Title: Proteins of Leghorn chicken (Gallus gallus) egg yolk

Yolks were taken from fresh Leghorn hen eggs bought at a local market, washed free of egg white, and stripped of the vitelline membrane before protein extraction and tryptic digestion. Leghorn is a common commercial laying breed. Most yolk protein comes from vitellogenins and lipoproteins made in the hen's liver and carried by the blood into the growing oocyte, where vitellogenin is cleaved into lipovitellins and phosvitin.

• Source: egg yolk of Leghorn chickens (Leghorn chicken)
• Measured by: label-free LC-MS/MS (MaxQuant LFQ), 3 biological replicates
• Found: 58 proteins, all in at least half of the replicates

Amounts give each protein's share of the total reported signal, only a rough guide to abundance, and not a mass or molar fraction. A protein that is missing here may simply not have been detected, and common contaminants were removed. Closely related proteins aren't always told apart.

Phosvitin (VTG2): 41%; Apolipoprotein B (APOB): 22%; Phosvitin (VTG1): 13%; Phosvitin (VTG3): 6.5%; Ig-like domain-containing protein (LOC107051274): 3.5%; Albumin (ALB): 3.4%; Ovotransferrin (TFEW): 1.9%; Ig-like domain-containing protein (A0A3Q2U8X8): 1.7%; Ig lambda chain C region (P20763): 1.5%; Ig-like domain-containing protein (A0A3Q3A2R2): 0.95%; Ig-like domain-containing protein (A0A3Q2U0N4): 0.92%; Apovitellenin-1 (P02659): 0.77%; PIT: 0.61%; Ovalbumin (SERPINB14): 0.31%; Vitronectin (VTN): 0.18%; Ig-like domain-containing protein (A0A3Q2U4V6): 0.18%; Uncharacterized protein (C3): 0.14%.
Riboflavin-binding protein (RBP): 0.12%; Apolipoprotein H (APOH): 0.1%; Prothrombin (F2): 0.083%; C4a anaphylatoxin (A0A290WNG2): 0.079%; Complement component 7 (C7): 0.06%; Gelsolin (GSN): 0.048%; Plasminogen (PLG): 0.04%; Uncharacterized protein (LOC426220): 0.039%; Fibrinogen gamma chain (FGG): 0.035%; Fibrinogen beta chain (FGB): 0.034%; Uncharacterized protein (CFH): 0.029%; Ig-like domain-containing protein (A0A3Q2U9M3): 0.028%, seen in 2 of 3; Uncharacterized protein (C8A): 0.027%; Gc-globulin (VTDB): 0.022%; Ovoinhibitor (SPINK5): 0.021%; Transthyretin (TTR): 0.021%; Ig-like domain-containing protein (A0A3Q2U474): 0.021%.
Lysozyme C (LYZ): 0.02%, seen in 2 of 3; Ig-like domain-containing protein (A0A3Q2U343): 0.019%; Uncharacterized protein (KNG1): 0.017%; Uncharacterized protein (A2ML4): 0.016%; Apolipoprotein A-I (APOA1): 0.015%; Dynactin subunit 1 (DCTN1): 0.013%; Hemopexin (Q90WR3): 0.012%; Coagulation factor VII (F7): 0.011%, seen in 2 of 3; Ig-like domain-containing protein (A2N890): 0.011%; Soluble scavenger receptor cysteine-rich domain-containing protein SSC5D (DMBT1L): 0.01%; Epididymal secretory protein E1 (RCJMB04_16b3): 0.01%; Transferrin receptor protein 1 (TFRC): 0.01%, seen in 2 of 3; Ig-like domain-containing protein (A0A3Q2UFU8): 0.0078%; Ig-like domain-containing protein (A0A3Q2U1A2): 0.0069%; Fibrinogen alpha chain (FGA): 0.0058%; Ig-like domain-containing protein (A0A3Q3AGK3): 0.0053%, seen in 2 of 3; Voltage-dependent anion-selective channel protein 1 (VDAC1): 0.0048%, seen in 2 of 3.
Transthyretin (LOC112531842): 0.0044%; Ovomucoid (P01005): 0.004%, seen in 2 of 3; Ig mu chain C region (P01875): 0.0032%, seen in 2 of 3; C4a anaphylatoxin (C4-2): 0.0031%; Ig-like domain-containing protein (A0A1D5PAQ0): 0.0027%; Ig-like domain-containing protein (A0A3Q2TT43): 0.0017%, seen in 2 of 3; Ig-like domain-containing protein (A0A3Q3AIA0): 0.0002%.

Vitellogenin-derived chains (listed as phosvitin) and apolipoprotein B lead the list, as expected for yolk built from liver-made lipoproteins. Serum proteins taken up from the hen's blood are also prominent, including albumin and many immunoglobulin chains, consistent with IgY transfer into the yolk. Egg-white proteins such as ovalbumin and lysozyme appear at low levels and may partly reflect carry-over from separating yolk and white.